Zea mays A0A804NRX6 thioredoxin-dependent peroxiredoxin

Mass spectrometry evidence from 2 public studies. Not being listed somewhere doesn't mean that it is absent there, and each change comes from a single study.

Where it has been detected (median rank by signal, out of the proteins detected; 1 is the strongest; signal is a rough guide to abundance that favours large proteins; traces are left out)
- leaf; #190 of 1400 (2 studies, 170 to 200)
- root; #670 of 1000 (1 study)

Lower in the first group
- PEG osmotic stress vs control in tolerant line, in leaves of popcorn maize seedlings of the osmotic-tolerant inbred line 1824-2: 1.9-fold (n=3)
- PEG osmotic stress vs control in sensitive line, in leaves of popcorn maize seedlings of the osmotic-sensitive inbred line 1877-3: 2.7-fold (n=3)